# PA14_64840 – Putative oxidoreductase, Pseudomonas aeruginosa [A0A0H2ZH69]

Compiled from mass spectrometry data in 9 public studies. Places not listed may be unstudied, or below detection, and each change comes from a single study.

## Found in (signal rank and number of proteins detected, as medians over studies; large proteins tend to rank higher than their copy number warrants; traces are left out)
pellicle biofilm: no. 270 of 1800 (1 study)
cultured cells: no. 560 of 2500 (8 studies, middle half 420 to 710)

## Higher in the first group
SsoPox W263I lactonase vs inactive SsoPox 5A8 [Pseudomonas aeruginosa PA14 cultures]: 2.9x (n=4)
SsoPox W263I plus GcL lactonases vs inactive SsoPox 5A8 [Pseudomonas aeruginosa PA14 cultures]: 2.6x (n=4)